# FAM107A, Uncharacterized protein in Sus scrofa

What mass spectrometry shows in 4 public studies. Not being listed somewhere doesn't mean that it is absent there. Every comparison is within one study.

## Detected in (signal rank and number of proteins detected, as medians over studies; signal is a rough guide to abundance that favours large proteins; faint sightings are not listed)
distal colon [#140 of 3200 (1 study)]
proximal colon [#250 of 3500 (1 study)]
cecum [#470 of 3500 (1 study)]
anterior pituitary cells [#640 of 6400 (1 study)]
stomach fundus [#720 of 2400 (1 study)]
stomach pylorus [#900 of 3000 (1 study)]
ileum [#2100 of 3300 (1 study)]
duodenum [#2300 of 3500 (1 study)]
pancreatic ductal organoids [#3900 of 8300 (1 study)]
lung [#4300 of 6100 (1 study)]

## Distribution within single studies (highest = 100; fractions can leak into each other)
distal colon 100, proximal colon 65, jejunum 37